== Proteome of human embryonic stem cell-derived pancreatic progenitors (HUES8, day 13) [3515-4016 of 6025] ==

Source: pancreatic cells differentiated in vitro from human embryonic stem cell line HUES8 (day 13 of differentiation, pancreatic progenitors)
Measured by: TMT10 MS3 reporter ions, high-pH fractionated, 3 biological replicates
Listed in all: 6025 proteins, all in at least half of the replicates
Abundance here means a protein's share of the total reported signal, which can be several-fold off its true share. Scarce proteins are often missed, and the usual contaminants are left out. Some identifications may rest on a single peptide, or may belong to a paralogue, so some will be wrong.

NAB2: 14 ppm; MPI: 14 ppm; EIF2B5: 14 ppm; TBC1D23: 14 ppm; RSBN1: 14 ppm; WIPI2: 14 ppm; EPN2: 14 ppm; HTRA2: 14 ppm; OBSL1: 14 ppm; ANKHD1: 14 ppm; COG6: 14 ppm; SSH3: 14 ppm; PSMG2: 14 ppm; THBS1: 14 ppm.
PRUNE: 14 ppm; ARIH2: 14 ppm; NDUFAF4: 14 ppm; CRAT: 14 ppm; PRKAR2B: 14 ppm; VTI1B: 14 ppm; CCDC125: 14 ppm; FHOD1: 14 ppm; MFN1: 14 ppm; PANK2: 14 ppm; MRPL16: 14 ppm; KIN: 14 ppm; PRC1: 14 ppm; FECH: 14 ppm.
PITPNM1: 14 ppm; ABHD16A: 14 ppm; ASAP3: 14 ppm; RXRA: 14 ppm; KDELC1: 14 ppm; IPO11: 14 ppm; TMEM263: 14 ppm; SZRD1: 14 ppm; USMG5: 14 ppm; SGSH: 14 ppm; MMAB: 14 ppm; RPS27L: 14 ppm; KIF4A: 14 ppm; WDR75: 14 ppm.
L2HGDH: 14 ppm; ALPL: 14 ppm; VPS53: 14 ppm; C11orf98: 14 ppm; GGA3: 14 ppm; PIGS: 14 ppm; VPS51: 14 ppm; KRI1: 14 ppm; GNG12: 14 ppm; LMO4: 14 ppm; MRPL27: 14 ppm; EPB41L1: 14 ppm; MYO1E: 14 ppm; TMEM11: 14 ppm.
AURKB: 14 ppm; SMC5: 14 ppm; PRMT3: 14 ppm; RIPK1: 14 ppm; KIF1B: 14 ppm; MPDZ: 14 ppm; ZAK: 14 ppm; RALB: 13 ppm; GTPBP6: 13 ppm; MVK: 13 ppm; UCK2: 13 ppm; ALG5: 13 ppm; SERF2: 13 ppm; ZNF687: 13 ppm.
EMC10: 13 ppm; INTS6: 13 ppm; RPL36AL: 13 ppm; FZD7: 13 ppm; SPINT2: 13 ppm; TACSTD2: 13 ppm; UFM1: 13 ppm; FRYL: 13 ppm; CAP2: 13 ppm; PCBD1: 13 ppm; IAH1: 13 ppm; LACTB: 13 ppm; IFT140: 13 ppm; HS1BP3: 13 ppm.
SRA1: 13 ppm; RAB23: 13 ppm; TK1: 13 ppm; RFK: 13 ppm; TRAPPC12: 13 ppm; RAB22A: 13 ppm; ANO6: 13 ppm; MRPL54: 13 ppm; USP19: 13 ppm; ANAPC1: 13 ppm; PAAF1: 13 ppm; NDUFA11: 13 ppm; STX8: 13 ppm; PBX3: 13 ppm.
SMG1: 13 ppm; ANAPC5: 13 ppm; NDUFB6: 13 ppm; UTP20: 13 ppm; KAT7: 13 ppm; SAMHD1: 13 ppm; CDK13: 13 ppm; CLCN3: 13 ppm; DDX52: 13 ppm; CKAP2: 13 ppm; COIL: 13 ppm; CELF2: 13 ppm; FNDC3A: 13 ppm; GALT: 13 ppm.
RSRC1: 13 ppm; MAPK8: 13 ppm; MCM3AP: 13 ppm; MCAT: 13 ppm; PPOX: 13 ppm; LAMA3: 13 ppm; TBC1D5: 13 ppm; ARHGEF10: 13 ppm; TAF6: 13 ppm; YIPF4: 13 ppm; SEL1L: 13 ppm; C2orf49: 13 ppm; EXD2: 13 ppm; CRYL1: 13 ppm.
UBE2C: 13 ppm; RNF113A: 13 ppm; NME1: 13 ppm; DOCK1: 13 ppm; SMG8: 13 ppm; DHRS1: 13 ppm; MRPS28: 13 ppm; FNBP4: 13 ppm; MAVS: 13 ppm; ARMC9: 13 ppm; NDUFAF3: 13 ppm; GNA13: 13 ppm; TACO1: 13 ppm; TP53: 13 ppm.
GGA1: 13 ppm; ITGB5: 13 ppm; RAB34: 13 ppm; TWISTNB: 13 ppm; LRRC20: 13 ppm; PNO1: 13 ppm; PI4KA: 13 ppm; PPP2R5A: 13 ppm; KAT8: 13 ppm; MAGT1: 13 ppm; SYNE1: 13 ppm; NSUN5: 13 ppm; ART4: 13 ppm; PLEKHA6: 13 ppm.
GCC1: 12 ppm; MRPL33: 12 ppm; MRPL28: 12 ppm; ACYP2: 12 ppm; VAMP7: 12 ppm; ITCH: 12 ppm; PDDC1: 12 ppm; CYHR1: 12 ppm; NCSTN: 12 ppm; PPFIBP2: 12 ppm; ITGA5: 12 ppm; MAN2A1: 12 ppm; TDG: 12 ppm; CTGF: 12 ppm.
BUD13: 12 ppm; ARHGEF40: 12 ppm; PPP2R5C: 12 ppm; KRR1: 12 ppm; TOM1L1: 12 ppm; AKT2: 12 ppm; STXBP4: 12 ppm; SLAIN2: 12 ppm; TSR2: 12 ppm; TNIK: 12 ppm; SP1: 12 ppm; RNMTL1: 12 ppm; TTF2: 12 ppm; BAZ1A: 12 ppm.
MRPS36: 12 ppm; RETSAT: 12 ppm; WDR4: 12 ppm; DDA1: 12 ppm; PIGK: 12 ppm; TMX2: 12 ppm; VPRBP: 12 ppm; SPTY2D1: 12 ppm; QTRTD1: 12 ppm; DHRS7B: 12 ppm; ORC2: 12 ppm; UBR1: 12 ppm; DMAP1: 12 ppm; FAM169A: 12 ppm.
DCUN1D5: 12 ppm; USP4: 12 ppm; TRIP4: 12 ppm; FAM83B: 12 ppm; GLTSCR2: 12 ppm; SPATS2: 12 ppm; TDRD7: 12 ppm; PHRF1: 12 ppm; AUP1: 12 ppm; RABGEF1: 12 ppm; CECR2: 12 ppm; GCHFR: 12 ppm; SMPD4: 12 ppm; MAN2B2: 12 ppm.
UBR7: 12 ppm; PDX1: 12 ppm; SIL1: 12 ppm; DPP7: 12 ppm; UBE3C: 12 ppm; INTS5: 12 ppm; NT5C3B: 12 ppm; PUM2: 12 ppm; ZNF618: 12 ppm; METTL16: 12 ppm; ZFYVE1: 12 ppm; POLR3E: 12 ppm; C1orf50: 12 ppm; CDC42EP1: 12 ppm.
TRAPPC5: 12 ppm; RERE: 12 ppm; CTCF: 12 ppm; CTNND2: 12 ppm; SPATA20: 12 ppm; TLE1: 12 ppm; NCOA7: 12 ppm; CHP1: 12 ppm; KNOP1: 12 ppm; CDKN2AIPNL: 12 ppm; C1orf52: 12 ppm; GINS1: 12 ppm; PDE6D: 12 ppm; B2M: 12 ppm.
ANKLE2: 12 ppm; GTF2A1: 12 ppm; CYB5B: 12 ppm; ENDOG: 12 ppm; NOP14: 12 ppm; TBC1D10B: 11 ppm; ACBD7: 11 ppm; FAM120B: 11 ppm; PIAS1: 11 ppm; CHTF18: 11 ppm; COG7: 11 ppm; LTV1: 11 ppm; ABHD14B: 11 ppm; BLOC1S1: 11 ppm.
NLE1: 11 ppm; SRBD1: 11 ppm; VPS26B: 11 ppm; STK10: 11 ppm; ORC4: 11 ppm; ADAM9: 11 ppm; ZNF598: 11 ppm; CHD8: 11 ppm; SMARCAL1: 11 ppm; DNAJC17: 11 ppm; GCLM: 11 ppm; NOL10: 11 ppm; CHEK2: 11 ppm; SAMD4B: 11 ppm.
C19orf25: 11 ppm; ESPN: 11 ppm; POLA2: 11 ppm; UHRF2: 11 ppm; DAB2IP: 11 ppm; DCAF13: 11 ppm; DCAF5: 11 ppm; UQCR10: 11 ppm; TTYH3: 11 ppm; ZNF516: 11 ppm; RUFY3: 11 ppm; CXorf56: 11 ppm; ACAP2: 11 ppm; YIPF3: 11 ppm.
SCOC: 11 ppm; BSDC1: 11 ppm; PROM1: 11 ppm; POP7: 11 ppm; INPP4A: 11 ppm; TGM2: 11 ppm; ARHGEF11: 11 ppm; FIBP: 11 ppm; IPO8: 11 ppm; CSNK1D: 11 ppm; GLE1: 11 ppm; ISCU: 11 ppm; ATP6AP2: 11 ppm; PRPF39: 11 ppm.
SUPV3L1: 11 ppm; SHOC2: 11 ppm; DDX41: 11 ppm; DPH5: 11 ppm; GNE: 11 ppm; SLFN5: 11 ppm; ACADS: 11 ppm; COL11A1: 11 ppm; POLR3B: 11 ppm; VPS37B: 11 ppm; FNTB: 11 ppm; RALGAPB: 11 ppm; PRAF2: 11 ppm; TMEM106B: 11 ppm.
STK3: 11 ppm; TPBG: 11 ppm; ACTR8: 11 ppm; LANCL2: 11 ppm; EPHX2: 11 ppm; HLTF: 11 ppm; DVL3: 11 ppm; DDX19B: 11 ppm; BUB1B: 11 ppm; LHPP: 11 ppm; UBR2: 11 ppm; CRBN: 11 ppm; NQO2: 11 ppm; RSL24D1: 11 ppm.
LEPREL4: 11 ppm; MTMR9: 11 ppm; EXOC6: 11 ppm; CAPG: 11 ppm; TJAP1: 11 ppm; PNPO: 11 ppm; NOP9: 11 ppm; TSC2: 11 ppm; PHLDB2: 11 ppm; ASPSCR1: 11 ppm; CCDC186: 11 ppm; UBAC2: 11 ppm; KDM5C: 11 ppm; TCEAL3: 11 ppm.
NMT2: 11 ppm; LIMD2: 11 ppm; RFC1: 11 ppm; CHEK1: 11 ppm; CCDC43: 11 ppm; NOL7: 11 ppm; SUOX: 11 ppm; ARVCF: 11 ppm; PACSIN3: 11 ppm; TDP1: 11 ppm; JMJD1C: 10 ppm; TMED5: 10 ppm; PHF23: 10 ppm; BLOC1S2: 10 ppm.
ZDHHC3: 10 ppm; DOHH: 10 ppm; SLU7: 10 ppm; STX17: 10 ppm; MED1: 10 ppm; PIK3R1: 10 ppm; SSFA2: 10 ppm; STX4: 10 ppm; TTC27: 10 ppm; CNOT7: 10 ppm; NUDT1: 10 ppm; RBM33: 10 ppm; UBL7: 10 ppm; SCAF1: 10 ppm.
FAM133B: 10 ppm; MRPL23: 10 ppm; SNX18: 10 ppm; RBKS: 10 ppm; OXR1: 10 ppm; NOC3L: 10 ppm; NSMCE2: 10 ppm; PRICKLE2: 10 ppm; CCNT2: 10 ppm; DHX8: 10 ppm; RHOG: 10 ppm; CST3: 10 ppm; SAAL1: 10 ppm; CXADR: 10 ppm.
AES: 10 ppm; COMMD2: 10 ppm; NOTCH3: 10 ppm; PCBP4: 10 ppm; OPTN: 10 ppm; PPT2: 10 ppm; GXYLT1: 10 ppm; C16orf62: 10 ppm; NSMCE1: 10 ppm; VKORC1: 10 ppm; TBK1: 10 ppm; TACC1: 10 ppm; LRRFIP2: 10 ppm; LRRC41: 10 ppm.
MED12: 10 ppm; TAF9B: 10 ppm; DNAJC1: 10 ppm; FNDC3B: 10 ppm; PRMT6: 10 ppm; TXN2: 10 ppm; NEDD1: 10 ppm; FLAD1: 10 ppm; PHKB: 10 ppm; STX18: 10 ppm; INTS10: 10 ppm; TXNRD2: 9.9 ppm; STX6: 9.9 ppm; ELMO2: 9.9 ppm.
GLIPR2: 9.9 ppm; PDP1: 9.9 ppm; USP28: 9.9 ppm; GORAB: 9.9 ppm; KIF22: 9.9 ppm; LRRC42: 9.8 ppm; C9orf64: 9.8 ppm; TRAPPC6B: 9.8 ppm; MLF2: 9.8 ppm; GLTP: 9.8 ppm; CPE: 9.8 ppm; NME3: 9.8 ppm; MGST1: 9.8 ppm; SAP130: 9.8 ppm.
TRAF6: 9.8 ppm; TP53RK: 9.8 ppm; PTPRF: 9.8 ppm; LTN1: 9.8 ppm; RRP15: 9.8 ppm; ABCD1: 9.7 ppm; APOO: 9.7 ppm; DCAKD: 9.7 ppm; MON2: 9.7 ppm; ITM2C: 9.7 ppm; GATC: 9.7 ppm; IFT74: 9.7 ppm; BCL9L: 9.6 ppm; ITM2B: 9.6 ppm.
PGPEP1: 9.6 ppm; MZT2B: 9.6 ppm; DHX57: 9.6 ppm; OVCA2: 9.6 ppm; C11orf73: 9.6 ppm; TELO2: 9.6 ppm; RANBP10: 9.6 ppm; KLC3: 9.5 ppm; PAPSS2: 9.5 ppm; PAXBP1: 9.5 ppm; RMDN3: 9.5 ppm; ABCC1: 9.5 ppm; CDKN1C: 9.5 ppm; C17orf75: 9.5 ppm.
ARL2BP: 9.5 ppm; NR2F2: 9.5 ppm; RFX1: 9.5 ppm; METTL5: 9.4 ppm; COMMD4: 9.4 ppm; RRP7A: 9.4 ppm; SDR39U1: 9.4 ppm; PLEKHA1: 9.4 ppm; DNPH1: 9.4 ppm; RPUSD2: 9.3 ppm; OTUD7B: 9.3 ppm; POLR3C: 9.3 ppm; ACVR2B: 9.3 ppm; GNL3L: 9.3 ppm.
GABARAPL2: 9.3 ppm; IMP3: 9.3 ppm; NADSYN1: 9.3 ppm; NDUFB1: 9.3 ppm; TSSC1: 9.3 ppm; DIP2B: 9.3 ppm; GNA11: 9.3 ppm; RALGAPA1: 9.2 ppm; ELOVL1: 9.2 ppm; NBEAL2: 9.2 ppm; SENP3: 9.2 ppm; C3orf38: 9.2 ppm; NRF1: 9.2 ppm; ISOC2: 9.2 ppm.
RRAGA: 9.2 ppm; DSCR3: 9.2 ppm; KEAP1: 9.2 ppm; VWA9: 9.2 ppm; AATF: 9.2 ppm; RAP1A: 9.2 ppm; MEMO1: 9.2 ppm; C3orf58: 9.2 ppm; TBC1D22A: 9.2 ppm; MED4: 9.2 ppm; LAMTOR1: 9.1 ppm; NDRG2: 9.1 ppm; CPPED1: 9.1 ppm; FOXRED1: 9.1 ppm.
MRPL51: 9.1 ppm; FBXO22: 9.1 ppm; UPF3B: 9.1 ppm; PPIL2: 9.1 ppm; PGGT1B: 9.1 ppm; ADA: 9.1 ppm; NDUFB7: 9.1 ppm; RSBN1L: 9.1 ppm; ADRBK1: 9.1 ppm; TPRG1L: 9.1 ppm; EXTL2: 9.1 ppm; DHRS11: 9 ppm.